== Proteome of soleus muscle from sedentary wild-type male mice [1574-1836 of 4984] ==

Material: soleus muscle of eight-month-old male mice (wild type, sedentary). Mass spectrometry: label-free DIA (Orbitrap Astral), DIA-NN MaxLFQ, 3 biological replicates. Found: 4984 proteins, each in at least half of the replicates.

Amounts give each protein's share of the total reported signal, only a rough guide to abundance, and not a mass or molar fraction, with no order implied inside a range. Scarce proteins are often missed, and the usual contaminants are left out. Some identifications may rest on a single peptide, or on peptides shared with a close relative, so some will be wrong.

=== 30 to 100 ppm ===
Symbol	Description
Aarsd1	Alanyl-tRNA editing protein Aarsd1
Abcd3	ATP-binding cassette sub-family D member 3
Abcf2	ATP-binding cassette sub-family F member 2
Adhfe1	Hydroxyacid-oxoacid transhydrogenase, mitochondrial
Ado	2-aminoethanethiol dioxygenase
Ago2	Protein argonaute-2
Agpat1	1-acyl-sn-glycerol-3-phosphate acyltransferase alpha
Aldh9a1	4-trimethylaminobutyraldehyde dehydrogenase
Alpk3	Alpha-protein kinase 3
Anp32a	Acidic leucine-rich nuclear phosphoprotein 32 family member A
Anp32b	Acidic leucine-rich nuclear phosphoprotein 32 family member B
Ap2s1	AP-2 complex subunit sigma
Apip	Methylthioribulose-1-phosphate dehydratase
Arf5	ADP-ribosylation factor 5
Arpc1b	Actin-related protein 2/3 complex subunit 1B
As3mt	Arsenite methyltransferase
Atp2b1	Plasma membrane calcium-transporting ATPase 1
Atp6v1e1	V-type proton ATPase subunit E 1
Atxn2	Ataxin-2
Bag2	BAG family molecular chaperone regulator 2
Blmh	Bleomycin hydrolase
Bpgm	Bisphosphoglycerate mutase
Camk2g	Calcium/calmodulin-dependent protein kinase type II subunit gamma
Cbr2	Carbonyl reductase [NADPH] 2
Ccdc124	Coiled-coil domain-containing protein 124
Ccdc90b	Coiled-coil domain-containing protein 90B, mitochondrial
Celf1	CUGBP Elav-like family member 1
Cfh	Complement factor H
Ciapin1	Anamorsin
Cirbp	Cold-inducible RNA-binding protein
Clcn5	H(+)/Cl(-) exchange transporter 5
Clu	Clusterin
Cmas	N-acylneuraminate cytidylyltransferase
Coa7	Cytochrome c oxidase assembly factor 7
Col22a1	Collagen, type XXII, alpha 1
Col28a1	Collagen alpha-1(XXVIII) chain
Coro1b	Coronin-1B
Cotl1	Coactosin-like protein
Cspg4	Chondroitin sulfate proteoglycan 4
Ctbp1/Ctbp2	C-terminal-binding protein 1
Ctnnb1/Jup	Catenin beta-1
Cul3	Cullin-3
Dap3	Small ribosomal subunit protein mS29
Dcakd	Dephospho-CoA kinase domain-containing protein
Dctn3	Dynactin subunit 3
Dhx9	ATP-dependent RNA helicase A
Dnajb11	DnaJ homolog subfamily B member 11
Dnajc3	DnaJ homolog subfamily C member 3
Dsp	Desmoplakin
Dst	Dystonin
Dusp23	Dual specificity protein phosphatase 23
E0CYV9	Uncharacterized protein C4orf54 homolog
Ebp	3-beta-hydroxysteroid-Delta(8),Delta(7)-isomerase
Egln1	Egl nine homolog 1
Eif1	Eukaryotic translation initiation factor 1
Eif2b4	Translation initiation factor eIF2B subunit delta
Eif3f	Eukaryotic translation initiation factor 3 subunit F
Eif3h	Eukaryotic translation initiation factor 3 subunit H
Emd	Emerin
Epb41	Protein 4.1
Eri3	ERI1 exoribonuclease 3
Erp44	Endoplasmic reticulum resident protein 44
Fam98a/Fam98b	Protein FAM98A
Farsa	Phenylalanine--tRNA ligase alpha subunit
Farsb	Phenylalanine--tRNA ligase beta subunit
Fmo1	Flavin-containing monooxygenase 1
Galt	Galactose-1-phosphate uridylyltransferase
Gcat	2-amino-3-ketobutyrate coenzyme A ligase, mitochondrial
Ggct	Gamma-glutamylcyclotransferase
Gmpr2	GMP reductase 2
Gpam	Glycerol-3-phosphate acyltransferase 1, mitochondrial
Gphn	Gephyrin
Gspt2/Gspt1	Eukaryotic peptide chain release factor GTP-binding subunit ERF3B
Hectd1	E3 ubiquitin-protein ligase HECTD1
Hk1	Hexokinase-1
Hmbs	Porphobilinogen deaminase
Hnrnpdl	Heterogeneous nuclear ribonucleoprotein D-like
Hnrnpul2	Heterogeneous nuclear ribonucleoprotein U-like protein 2
Hrg	Histidine-rich glycoprotein
Ighv1-82	Immunoglobulin heavy variable 1-82
Ilf3	Interleukin enhancer-binding factor 3
Impa2	Inositol monophosphatase 2
Inpp5a	Inositol polyphosphate-5-phosphatase A
Inppl1	Phosphatidylinositol 3,4,5-trisphosphate 5-phosphatase 2
Iscu	Iron-sulfur cluster assembly enzyme ISCU
Itga6	Integrin alpha-6
Itih1	Inter-alpha-trypsin inhibitor heavy chain H1
Jup	Junction plakoglobin
Kpna1	Importin subunit alpha-5
Lars1	Leucine--tRNA ligase, cytoplasmic
Lars2	Probable leucine--tRNA ligase, mitochondrial
Lemd2	LEM domain-containing protein 2
Lims1	LIM and senescent cell antigen-like-containing domain protein 1
Lipe	Hormone-sensitive lipase
Lman1	Protein ERGIC-53
Lnpep	Leucyl-cystinyl aminopeptidase
Lpcat3	Lysophospholipid acyltransferase 5
Lrrc59	Leucine-rich repeat-containing protein 59
Lsm14a	Protein LSM14 homolog A
Maoa	Amine oxidase [flavin-containing] A
Mapk1	Mitogen-activated protein kinase 1
Mapre2	Microtubule-associated protein RP/EB family member 2
Mapre3	Microtubule-associated protein RP/EB family member 3
Marcks	Myristoylated alanine-rich C-kinase substrate
Mix23	Protein MIX23
Mrpl18	Large ribosomal subunit protein uL18m
Mrpl24	Large ribosomal subunit protein uL24m
Mrpl33	Large ribosomal subunit protein bL33m
Mrpl34	Large ribosomal subunit protein bL34m
Mrpl41	Large ribosomal subunit protein mL41
Mrpl46	Large ribosomal subunit protein mL46
Mrpl47	Large ribosomal subunit protein uL29m
Mrpl58	Large ribosomal subunit protein mL62
Mrpl9	Large ribosomal subunit protein bL9m
Mrps27	Small ribosomal subunit protein mS27
Mrps30	Large ribosomal subunit protein mL65
Mrps35	Small ribosomal subunit protein mS35
Mtm1	Myotubularin
Mtres1	Mitochondrial transcription rescue factor 1
Mup20	Major urinary protein 20
Myl9	Myosin regulatory light polypeptide 9
Naa15	N-alpha-acetyltransferase 15, NatA auxiliary subunit
Nefm	Neurofilament medium polypeptide
Nmnat3	Nicotinamide/nicotinic acid mononucleotide adenylyltransferase 3
Nono	Non-POU domain-containing octamer-binding protein
Npepl1	Probable aminopeptidase NPEPL1
Nptn	Neuroplastin
Nt5dc3	5'-nucleotidase domain-containing protein 3
Nucks1	Nuclear ubiquitous casein and cyclin-dependent kinase substrate 1
Nudc	Nuclear migration protein nudC
Nudt16	U8 snoRNA-decapping enzyme
Nudt7	Peroxisomal coenzyme A diphosphatase NUDT7
Ogfr	Opioid growth factor receptor
Opa3	Optic atrophy 3 protein homolog
Osbpl1a	Oxysterol-binding protein-related protein 1
Oxnad1	Oxidoreductase NAD-binding domain-containing protein 1
Oxsm	3-oxoacyl-[acyl-carrier-protein] synthase, mitochondrial
Palmd	Palmdelphin
Pank4	4'-phosphopantetheine phosphatase
Pcyox1	Prenylcysteine oxidase 1
Pdap1	28 kDa heat- and acid-stable phosphoprotein
Pdcd5	Programmed cell death protein 5
Pgam5	Serine/threonine-protein phosphatase PGAM5, mitochondrial
Pin1	Peptidyl-prolyl cis-trans isomerase NIMA-interacting 1
Ppid	Peptidyl-prolyl cis-trans isomerase D
Prkcsh	Glucosidase 2 subunit beta
Prkg1	cGMP-dependent protein kinase 1
Prmt1	Protein arginine N-methyltransferase 1
Prxl2b	Prostamide/prostaglandin F synthase
Rap1gds1	Rap1 GTPase-GDP dissociation stimulator 1
Rapgef1	Rap guanine nucleotide exchange factor (GEF) 1
Rcc1	Regulator of chromosome condensation
Rnf123	E3 ubiquitin-protein ligase RNF123
Rpn2	Dolichyl-diphosphooligosaccharide--protein glycosyltransferase subunit 2
Scarb2	Lysosome membrane protein 2
Selenot	Thioredoxin reductase-like selenoprotein T
Serpinf1	Pigment epithelium-derived factor
Sh3kbp1	SH3 domain-containing kinase-binding protein 1
Skt	Sickle tail protein
Slirp	SRA stem-loop-interacting RNA-binding protein, mitochondrial
Smtnl2	Smoothelin-like protein 2
Snx2	Sorting nexin-2
Snx3	Sorting nexin-3
Sorbs2	Sorbin and SH3 domain-containing protein 2
Sord	Sorbitol dehydrogenase
Srprb	Signal recognition particle receptor subunit beta
Srsf7	Serine/arginine-rich splicing factor 7
Ssr1	Translocon-associated protein subunit alpha
Steap3	Metalloreductase STEAP3
Synj1	Synaptojanin-1
Tbca	Tubulin-specific chaperone A
Tcof1	Treacle protein
Tjp1	Tight junction protein 1
Tmed5	Transmembrane emp24 domain-containing protein 5
Tmed7	Transmembrane p24-trafficking protein 7
Tollip	Toll-interacting protein
Top1	DNA topoisomerase 1
Tra2b	Transformer-2 protein homolog beta
Trim28	Transcription intermediary factor 1-beta
Tsg101	Tumor susceptibility gene 101 protein
Ttc38	Tetratricopeptide repeat protein 38
Uba2	SUMO-activating enzyme subunit 2
Uba5	Ubiquitin-like modifier-activating enzyme 5
Ubap2	Ubiquitin-associated protein 2
Ube2b	Ubiquitin-conjugating enzyme E2 B
Uchl5	Ubiquitin carboxyl-terminal hydrolase isozyme L5
Uhrf1bp1	UHRF1 (ICBP90)-binding protein 1
Upf1	Regulator of nonsense transcripts 1
Usp47	Ubiquitin carboxyl-terminal hydrolase 47
Zmpste24	CAAX prenyl protease 1 homolog

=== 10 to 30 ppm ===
Gene	Protein name
Alpl	Alkaline phosphatase, tissue-nonspecific isozyme
Amacr	Alpha-methylacyl-CoA racemase
Ambp	Protein AMBP
Ap2a1	AP-2 complex subunit alpha-1
Armc1	Armadillo repeat-containing protein 1
Bag6	Large proline-rich protein BAG6
Cacybp	Calcyclin-binding protein
Cdh5	Cadherin-5
Chad	Chondroadherin
Cnp	2',3'-cyclic-nucleotide 3'-phosphodiesterase
Coro1c	Coronin-1C
Cp	Ceruloplasmin
Cul4a	Cullin-4A
Cyb5b	Cytochrome b5 type B
Cyrib	CYFIP-related Rac1 interactor B
Dctn4	Dynactin subunit 4
Ddx19a	ATP-dependent RNA helicase DDX19A
Ecsit	Evolutionarily conserved signaling intermediate in Toll pathway, mitochondrial
Efhd2	EF-hand domain-containing protein D2
Eif3g	Eukaryotic translation initiation factor 3 subunit G
Eif6	Eukaryotic translation initiation factor 6
Epb41l2	Band 4.1-like protein 2
F2	Prothrombin
FAM120A	Constitutive coactivator of PPAR-gamma-like protein 1
Gna11	Guanine nucleotide-binding protein subunit alpha-11
Gss	Glutathione synthetase
Gtdc1	tRNA-queuosine alpha-mannosyltransferase
Hmox2	Heme oxygenase 2
Ktn1	Kinectin
Lancl2	LanC-like protein 2
Map2k4	Dual specificity mitogen-activated protein kinase kinase 4
Mob2	MOB kinase activator 2
Mob4	MOB-like protein phocein
Mrpl11	Large ribosomal subunit protein uL11m
Mrpl44	Large ribosomal subunit protein mL44
Mrps15	Small ribosomal subunit protein uS15m
Msi2	RNA-binding protein Musashi homolog 2
Mup3	Major urinary protein 3
Mustn1	Musculoskeletal embryonic nuclear protein 1
Myo1d	Unconventional myosin-Id
Napa	Alpha-soluble NSF attachment protein
Napb/Napa	Beta-soluble NSF attachment protein
Nck1	SH2/SH3 adapter protein Nck1
Nek7	Serine/threonine-protein kinase Nek7
Nsf	Vesicle-fusing ATPase
Nucb1	Nucleobindin-1
Nup85	Nuclear pore complex protein Nup85
Ostf1	Osteoclast-stimulating factor 1
Papln	Papilin
Parp3	Protein mono-ADP-ribosyltransferase PARP3
Pdcd6	Programmed cell death protein 6
Pgm3	Phosphoacetylglucosamine mutase
Plpp3	Phospholipid phosphatase 3
Ppme1	Protein phosphatase methylesterase 1
Ppp2r3d	Serine/threonine-protein phosphatase 2A regulatory subunit B'' subunit delta
Ppp2r5e	Serine/threonine-protein phosphatase 2A 56 kDa regulatory subunit epsilon isoform
Prmt5	Protein arginine N-methyltransferase 5
Prrc1	Protein PRRC1
Qars1	Glutamine--tRNA ligase
Rab3a	Ras-related protein Rab-3A
Ranbp1	Ran-specific GTPase-activating protein
Rcsd1	CapZ-interacting protein
Rps28	Small ribosomal subunit protein eS28
Sec11a	Signal peptidase complex catalytic subunit SEC11A
Serhl	Serine hydrolase-like protein
Serpinb1a	Leukocyte elastase inhibitor A
Serping1	Plasma protease C1 inhibitor
Stat5a/Stat5b	Signal transducer and activator of transcription 5A
Strn3	Striatin-3
Tom1l2	TOM1-like protein 2
Txnrd2	Thioredoxin reductase 2, mitochondrial
Usp15	Ubiquitin carboxyl-terminal hydrolase 15
Wipi1	WD repeat domain phosphoinositide-interacting protein 1